**Mus musculus Mrpl16 (Large ribosomal subunit protein uL16m)**

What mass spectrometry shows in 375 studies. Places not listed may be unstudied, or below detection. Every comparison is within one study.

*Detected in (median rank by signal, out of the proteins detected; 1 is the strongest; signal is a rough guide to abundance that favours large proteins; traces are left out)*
- γδT17 cells  rank 530 of 6100 (1 study)
- hepatocytes  rank 1700 of 6600 (3 studies, 970 to 1900)
- right ventricle  rank 1500 of 4900 (3 studies, 1300 to 2000)
- IMG microglial cells  rank 1900 of 7700 (2 studies)
- colon epithelium (Mus musculus with Citrobacter rodentium)  rank 1700 of 6300 (1 study)
- intestinal organoids  rank 1600 of 5300 (2 studies, 1600 to 1700)
- Neuro-2a cells  rank 2000 of 7200 (2 studies, 1900 to 2100)
- left ventricle  rank 1600 of 4900 (4 studies, 1400 to 1800)
- gastric epithelial cells  rank 1600 of 4400 (1 study)
- heart left ventricle  rank 1600 of 4200 (3 studies, 1400 to 2000)
- BV-2 cells  rank 1900 of 6100 (4 studies, 1700 to 3500)
- brown adipose tissue  rank 1700 of 4600 (9 studies, middle half 1400 to 1800)
- hematopoietic progenitor cells  rank 2100 of 6600 (1 study)
- left atrium  rank 1900 of 5300 (2 studies, 1800 to 2100)
- tibialis anterior muscle  rank 1500 of 3000 (1 study)
- intestinal epithelial cells  rank 2400 of 7300 (1 study)
- neuroblastoma tumor  rank 2500 of 8200 (2 studies)
- fetal liver HSPCs  rank 1800 of 3800 (1 study)
- kidney tubules  rank 2200 of 6100 (2 studies)
- right atrium  rank 2100 of 5500 (2 studies, 1900 to 2300)
- J774A.1 cells  rank 2300 of 5900 (1 study)
- heart  rank 1800 of 3900 (23 studies, middle half 1500 to 2100)
- soleus muscle  rank 2000 of 4800 (5 studies, 1500 to 2400)
- cardiomyocytes  rank 2200 of 5800 (2 studies, 1500 to 3000)
- mini-oocytes  rank 2300 of 6000 (1 study)
- pluripotent stem cells  rank 2600 of 7000 (1 study)
- colon epithelial cells  rank 2400 of 5800 (4 studies, 1700 to 3100)
- RAW264.7 cells (Mus musculus with Streptococcus suis)  rank 1700 of 2800 (1 study)
- cortical neurons  rank 2400 of 6000 (5 studies, 1800 to 4800)
- primary myoblasts  rank 2200 of 5000 (2 studies, 2000 to 2500)
- C2C12 cells  rank 2500 of 6100 (2 studies, 2100 to 2800)
- cancer-associated fibroblasts  rank 2400 of 5500 (1 study)
- anterior presomitic mesoderm  rank 2800 of 7500 (1 study)
- Th2 cells  rank 2800 of 7200 (2 studies, 2700 to 2800)
- somites  rank 2800 of 7500 (1 study)
- muscle stem cells  rank 2500 of 5900 (2 studies, 2100 to 2900)
- LM3 cells  rank 2500 of 5800 (1 study)
- kidney  rank 2600 of 6000 (15 studies, middle half 2400 to 3400)
- liver  rank 2500 of 5300 (60 studies, middle half 2100 to 3000)
- immortalized bone marrow-derived macrophages  rank 2500 of 5700 (2 studies, 2000 to 3100)
- B16-F10 cells  rank 2900 of 7400 (1 study)
- adipose tissue  rank 2700 of 6500 (1 study)
- KP-1 cells  rank 2100 of 3600 (1 study)
- RAW264.7 cells  rank 2500 of 5100 (4 studies, 820 to 3500)
- small intestine epithelium  rank 2400 of 4900 (1 study)
- cultured microglia  rank 2900 of 7000 (1 study)
- pancreatic islets  rank 3200 of 8400 (3 studies, 2300 to 3500)
- CD4+ T cells  rank 3000 of 7100 (6 studies, 2200 to 4100)
- Hoxb8 progenitor cells  rank 2400 of 4800 (1 study)
- dorsal root ganglion  rank 3200 of 7900 (3 studies, 2600 to 3300)
- colon (Mus musculus with Citrobacter rodentium)  rank 2500 of 4700 (1 study)
- bEnd.3 cells  rank 2600 of 5300 (2 studies, 2300 to 3000)
- hippocampal neurons  rank 3100 of 7300 (2 studies, 3000 to 3100)
- Y1 cells  rank 2100 of 3400 (1 study)
- KPK cells  rank 2200 of 3700 (1 study)
- pancreatic cancer organoids  rank 2600 of 5100 (1 study)
- activated B cells  rank 3200 of 7800 (2 studies, 3100 to 3300)
- Hepa 1-6 cells  rank 2900 of 6100 (2 studies, 1400 to 4300)
- liver-recruited macrophages  rank 2500 of 4600 (1 study)
- Th17 cells  rank 2900 of 6000 (1 study)
- cultured hippocampal neurons  rank 2500 of 4400 (1 study)
- B cells  rank 2600 of 5000 (2 studies, 1700 to 3500)
- intestinal crypts  rank 2400 of 4100 (1 study)
- primary neurons  rank 3600 of 9200 (1 study)
- posterior presomitic mesoderm  rank 3200 of 7400 (1 study)
- epididymal white adipose tissue  rank 2900 of 6100 (2 studies, 2800 to 3100)
- skeletal muscle  rank 2300 of 3800 (7 studies, 910 to 3600)
- embryonic stem cells  rank 2700 of 5000 (20 studies, middle half 2400 to 3100)
- gastruloids  rank 2700 of 5000 (1 study)
- GT1-7 cells  rank 2500 of 4200 (1 study)
- fibroblasts  rank 3100 of 6400 (2 studies, 2600 to 3600)
- intestine  rank 3100 of 6200 (2 studies, 2600 to 3500)
- AML12 cells  rank 2500 of 4100 (3 studies, 2400 to 3100)
- T cells  rank 3000 of 6100 (3 studies, 2400 to 3700)
- marginal zone B cells  rank 2700 of 4900 (1 study)
- Ba/F3 cells  rank 2900 of 5700 (1 study)
- splenic marginal zone B cells  rank 2700 of 4900 (1 study)
- CGR8 cells  rank 3000 of 6000 (1 study)
- embryonic fibroblasts  rank 3200 of 6800 (13 studies, middle half 2600 to 3600)
- quadriceps muscle  rank 2500 of 4200 (2 studies, 2000 to 3100)
- bone marrow inflammatory monocytes  rank 3200 of 6700 (1 study)
- cecum  rank 2600 of 4200 (1 study)
- mixed forebrain culture  rank 2300 of 3300 (1 study)
- thymus  rank 3500 of 7900 (2 studies, 2400 to 4700)
- diaphragm  rank 3100 of 6100 (1 study)
- astrocytes  rank 3300 of 6800 (2 studies, 2400 to 4200)
- blood progenitor cells  rank 3700 of 8300 (1 study)
- Pfa1 cells  rank 2600 of 4100 (1 study)
- large intestine  rank 3500 of 7300 (1 study)
- ML-1 cells  rank 3400 of 7000 (1 study)
- lymph node T cells  rank 3400 of 7000 (1 study)
- primary hepatocytes  rank 2900 of 4900 (2 studies, 2700 to 3100)
- osteoclasts  rank 2400 of 3500 (1 study)
- hepatoma cells  rank 3800 of 8600 (1 study)
- mIMCD-3 cells  rank 2800 of 4700 (1 study)
- macrophages  rank 3100 of 5500 (2 studies)
- tenocytes  rank 3300 of 6200 (1 study)
- preCFU-E bone marrow progenitors  rank 2800 of 4400 (1 study)
- glomerulus  rank 2800 of 4200 (3 studies, 2300 to 4200)
- E0771 cells  rank 3300 of 6000 (1 study)
- cerebellum  rank 3500 of 6600 (3 studies, 1100 to 3600)
- dentate gyrus  rank 3000 of 4700 (1 study)
- hippocampus  rank 3500 of 6600 (11 studies, middle half 2700 to 3900)
- prefrontal cortex  rank 3300 of 5700 (2 studies, 3200 to 3300)
- preosteoclasts  rank 3200 of 5600 (1 study)
- B16 cells  rank 3200 of 5600 (1 study)
- preMegE bone marrow progenitors  rank 2800 of 4200 (1 study)
- hypothalamus  rank 3700 of 7100 (2 studies, 2800 to 4500)
- brain endothelial cells  rank 3500 of 6400 (2 studies, 3100 to 3900)
- spleen B cells  rank 3400 of 5900 (2 studies, 3100 to 3700)
- embryo  rank 3300 of 5700 (1 study)
- CD8+ T cells  rank 3600 of 6800 (10 studies, middle half 3100 to 3800)
- NSC-34 cells  rank 3500 of 6300 (1 study)
- striatum  rank 3600 of 6500 (5 studies, 1100 to 5200)
- bone marrow-derived macrophages  rank 3700 of 7100 (4 studies, 3100 to 4400)
- cytotoxic T cells  rank 3600 of 6600 (5 studies, 2600 to 4100)
- spermatogonia  rank 3400 of 5900 (2 studies, 3100 to 3800)
- pancreatic cancer cells  rank 3800 of 7100 (1 study)
- NIH-3T3 cells  rank 3400 of 5700 (3 studies, 2700 to 3500)
- stomach  rank 3900 of 7700 (3 studies, 3400 to 4400)
- N9 microglia  rank 3600 of 6300 (1 study)
- spinal cord stem cell cultures  rank 4000 of 7700 (1 study)
- LLC cells  rank 3400 of 5500 (1 study)
- retinal progenitor cells  rank 3200 of 4700 (1 study)
- MEF cells  rank 3300 of 5100 (1 study)
- retina  rank 3600 of 5900 (2 studies, 2300 to 4800)
- spinal cord neural stem cells  rank 3400 of 5400 (1 study)
- brain  rank 3900 of 6800 (16 studies, middle half 3100 to 4600)
- immortalized macrophages  rank 3300 of 4900 (1 study)
- spleen  rank 4300 of 8200 (6 studies, 2800 to 4600)
- MutuDC cells  rank 3800 of 6400 (1 study)
- cortex  rank 3900 of 6700 (1 study)
- proximal colon  rank 3700 of 5900 (1 study)
- BMA3.1A7 cells  rank 3600 of 5500 (1 study)
- colon  rank 4500 of 8800 (3 studies, 3000 to 5100)
- lung adenocarcinoma cells  rank 3600 of 5500 (1 study)
- splenic red pulp macrophages  rank 3900 of 6400 (1 study)
- distal colon  rank 3800 of 6000 (1 study)
- small intestine  rank 4000 of 6900 (1 study)
- head  rank 3800 of 5800 (1 study)
- round spermatids  rank 4100 of 7000 (1 study)
- small cell lung cancer cells  rank 3800 of 5700 (1 study)
- paw skin  rank 4200 of 6900 (2 studies, 3400 to 4900)
- cerebral cortex  rank 4200 of 6900 (6 studies, 2800 to 5300)
- spermatocytes  rank 4200 of 7000 (1 study)
- gonadal white adipocytes  rank 4500 of 7600 (1 study)
- thoracic aorta  rank 4600 of 7900 (1 study)
- sciatic nerve  rank 4300 of 6700 (2 studies)
- forebrain  rank 4500 of 7600 (1 study)
- subcutaneous adipose tissue  rank 4900 of 8700 (1 study)
- ileum  rank 4100 of 6100 (1 study)
- visceral adipose tissue  rank 5000 of 8700 (1 study)
- thalamus  rank 5000 of 8800 (1 study)
- testis  rank 4600 of 7200 (1 study)
- MIN6 cells  rank 5000 of 8300 (1 study)
- lung fibroblasts  rank 4800 of 7100 (1 study)
- lung  rank 5600 of 8400 (3 studies, 3600 to 6100)
- glomeruli  rank 6100 of 9700 (1 study)
- spinal cord macrophages  rank 5700 of 8400 (1 study)
- kidney glomerulus  rank 5900 of 8800 (1 study)

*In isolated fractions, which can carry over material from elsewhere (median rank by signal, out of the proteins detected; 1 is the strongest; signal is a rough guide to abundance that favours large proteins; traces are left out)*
- heart, mitochondria  rank 370 of 2100 (2 studies, 330 to 400)
- brown adipose tissue, mitochondria  rank 590 of 4300 (1 study)
- macrophages, ribosomes  rank 360 of 1400 (1 study)
- brown adipocytes, mitochondria  rank 720 of 3200 (1 study)
- neocortex, 80S ribosomes  rank 610 of 2200 (1 study)
- embryonic stem cells, nucleus  rank 1400 of 6700 (1 study)
- heart, membranes  rank 1300 of 4900 (1 study)
- mesothelial cells, membranes  rank 1700 of 6000 (1 study)
- cortical neuron soma, soma  rank 1700 of 5800 (1 study)
- C2C12 cells, cytoplasm  rank 2100 of 6900 (1 study)

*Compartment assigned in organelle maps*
- mitochondrion  liver, E14TG2a cells, RAW264.7 cells

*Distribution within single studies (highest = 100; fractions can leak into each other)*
- BV-2 cells 100, cultured microglia 38, microglia 7
- kidney 100, liver 93, brain 45
- heart 100, liver 89, large intestine 69, small intestine 69, down to brain 33
- fractions of 4T1 cells: blebbisomes 100, motile vesicles 62, 2800 g pellet 10, large extracellular vesicles 8

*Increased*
- 8-cell embryo vs 4-cell embryo — mouse oocytes and preimplantation embryos — quantified only in 8-cell (n=3)
- LPS + IL-4 stimulation vs naive — primary B cells from mouse lymph nodes, activated in culture — 5.3-fold (n=3)
- anti-CD40 + IL-4 (40 h) vs naive — B cells purified from lymph nodes of adult C57BL/6 mice — 1.6-fold (n=3)
- anti-IgM (40 h) vs naive — B cells purified from lymph nodes of adult C57BL/6 mice — 1.6-fold (n=3)
- anti-IgM + anti-CD40 (40 h) vs naive — B cells purified from lymph nodes of adult C57BL/6 mice — 1.9-fold (n=3)
- anti-IgM + anti-CD40 + IL-4 (40 h) vs naive — B cells purified from lymph nodes of adult C57BL/6 mice — 2-fold (n=3)
- anti-IgM + IL-4 (40 h) vs naive — B cells purified from lymph nodes of adult C57BL/6 mice — 1.8-fold (n=3)
- Compound 27 Elovl1 inhibitor (7 days) vs vehicle — membrane fraction of bone marrow cells from INR leukemic mice co-cultured with bone marrow endothelial cells — 2.3-fold (n=3)
- CD3/CD28 activation for 48 h vs non-stimulated, empty vector — primary CD4+ T cells from mice transduced with an empty vector — 1.5-fold (n=4)
- CD3/CD28 stimulation for 48 h vs not stimulated, Foxk1 knockout — CD8+ T cells from wild-type mice — 1.7-fold (n=4)
- DSS colitis day 80 vs healthy — decellularized extracellular matrix of colon from mice — 1.9-fold (n=5)
- CYLD-deficient vs wild-type, day 4 of reprogramming — mouse embryonic fibroblasts and early iPSC colonies during reprogramming with Yamanaka factors — 1.8-fold (n=3)
- Clpp knockout vs control, both with non-targeting siRNA — immortalized mouse embryonic fibroblasts — quantified only in CLPP KO (n=3)
- Lonp1 siRNA knockdown (48 h) vs non-targeting siRNA — immortalized mouse embryonic fibroblasts — quantified only in LONP1 KD (n=3)
- Clpp knockout plus Lonp1 knockdown vs control — immortalized mouse embryonic fibroblasts — quantified only in CLPP KO + LONP1 KD (n=3)
- Lonp1 siRNA knockdown vs non-targeting siRNA, both in Clpp knockout cells — immortalized mouse embryonic fibroblasts — 3.2-fold (n=3)
- Lrpprc knockout vs control — Percoll-purified mitochondria from hearts of mice — 2.5-fold (n=3)
- Lrpprc knockout vs control at 7 weeks of age — Percoll-purified mitochondria from hearts of mice — 1.6-fold (n=4)
- 4 weeks vs 1 week of age — kidney of C57BL/6J mice — 1.8-fold (n=10)
- liver-specific Lonp1 knockout vs wild type — liver of mice — 5.8-fold (n=3)
- 4F mini-oocytes (day 21) vs in vivo fully grown oocytes — oocyte-like cells (mini-oocytes) induced in culture from mouse embryonic stem cells vs fully grown oocytes collected from ovaries of mice — 3.3-fold (n=3)
- 8F mini-oocytes (day 21) vs in vivo fully grown oocytes — oocyte-like cells (mini-oocytes) induced in culture from mouse embryonic stem cells vs fully grown oocytes collected from ovaries of mice — 2.4-fold (n=3)
- voluntary wheel running vs sedentary, female mice at ZT16 — quadriceps muscle of young mice — 1.7-fold (n=3)
- cold (5 °C) vs thermoneutral (30 °C), 3 weeks — subcutaneous white adipose tissue of male C57BL/6J mice — 2.6-fold (n=5)

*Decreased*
- rapamycin vs no rapamycin, both with anti-IgM + anti-CD40 + IL-4 — primary B cells from mouse lymph nodes, activated in culture — 2.2-fold (n=3)
- high-fat diet vs normal chow diet — interscapular brown adipose tissue of mice — 1.3-fold (n=4)
- Usp30 knockout vs wild type, IL-2 maintained — in vitro activated cytotoxic T lymphocytes from mouse, maintained in IL-2 — 3.3-fold (n=4)
- Usp30 knockout vs wild type, both restimulated with anti-CD3 for 4.5 h — in vitro activated cytotoxic T lymphocytes from mouse, maintained in IL-2 — 2.9-fold (n=4)
- Usp30 knockout vs wild type, both restimulated with anti-CD3 for 4.5 h plus cycloheximide — in vitro activated cytotoxic T lymphocytes from mouse, maintained in IL-2 — 4.3-fold (n=4)
- 1.5 mM IMT (48 h) vs untreated control — mouse embryonic fibroblasts — quantified only in control siRNA (n=4)
- Ssbp1 knockout vs control — ultrapure mitochondria isolated from hearts of 17-week-old mice — 1.9-fold (n=5)
- Polrmt knockout vs control — Percoll-purified mitochondria from hearts of mice — 7.2-fold (n=9)
- Twnk knockout vs control — Percoll-purified mitochondria from hearts of mice — quantified only in Twnk control (n=3)
- Rbm20 R636Q knock-in vs wild type — NP-40 soluble fraction of left ventricles of 14-17 week old mice — 1.5-fold (n=6)
- cardiomyocyte Rhot1/2 knockout vs control, at 4 weeks of age — left ventricular heart tissue of mice with cardiomyocyte-selective Rhot1/2 deletion or controls — 1.5-fold (n=6)
- day 4 neutrophils vs day 0 progenitors, control cells — neutrophils differentiated from mouse Hoxb8 cells for 4 days vs mouse Hoxb8 cell-derived progenitors, before differentiation — 3-fold (n=3)
- Pam3CSK4 priming then transfected Kdo2-lipid A vs untreated — immortalized bone-marrow-derived macrophages from mice — quantified only in Untreated (n=3)
- Pam3CSK4 priming then transfected lipid IVa vs untreated — immortalized bone-marrow-derived macrophages from mice — quantified only in Untreated (n=3)
- unilateral ureteral obstruction vs sham operation — kidney of adult mice — 2.2-fold (n=5)
- late 1-cell embryo vs MII oocyte — mouse oocytes and preimplantation embryos — quantified only in MII oocyte (n=3)
- IMT vs vehicle, both on a chow diet — ultrapure mitochondria isolated from liver of adult male C57BL/6N mice on a chow diet — 6.5-fold (n=3)
- IMT vs vehicle, both on a high-fat diet — ultrapure mitochondria isolated from liver of adult male C57BL/6N mice on a high-fat diet — 5.7-fold (n=3)
- with gut microbiota vs germ-free, both fed high oleic safflower oil diet — liver of mice — 1.5-fold (n=5)
- 450 mOsm/l medium vs 350 mOsm/l control, both at 37 °C — quiescent primary lung fibroblasts from mice, grown to confluence in culture — 1.4-fold (n=2)
- IgE and IL-4 vs untreated — cultured primary mouse mast cells — 1.7-fold (n=4)
- postnatal day 15 vs day 10 — oocytes isolated from mouse ovaries — 2.7-fold (n=6)
- Pkp2 conditional knockout vs control — right ventricle of mice — 1.6-fold (n=5)
- CAG-TFAM overexpression vs control — skeletal muscle of C57BL/6N mice — 2.8-fold (n=4)

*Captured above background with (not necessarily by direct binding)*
- Twinkle-K320E-APEX2 vs empty vector — APEX2 proximity-labelling streptavidin pull-downs from mouse C2C12 myoblasts — quantified only in K320E-APEX2 (n=3)
- Mta3-FLAG pull-down vs untagged control pull-down — anti-FLAG pull-downs from nuclear extracts of mouse E14 embryonic stem cells — quantified only in Mta3 bait (n=3, technical repeats)
- GST-Zfp697 pull-down vs GST alone — GST pull-downs from nuclear extracts of livers of adult male C57BL/6N mice — quantified only in GST-Zfp697 (n=3)

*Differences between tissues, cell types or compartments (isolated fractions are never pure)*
- MoVes vs small EVs — extracellular vesicles from mouse 4T1 breast cancer cells — quantified only in MoVes (n=3)
- MoVes vs large EVs — extracellular vesicles from mouse 4T1 breast cancer cells — 5.9-fold higher (n=3)
- kidney vs brain — Mus musculus — 2.2-fold higher (n=2)
- liver vs brain — Mus musculus — 2-fold higher (n=2)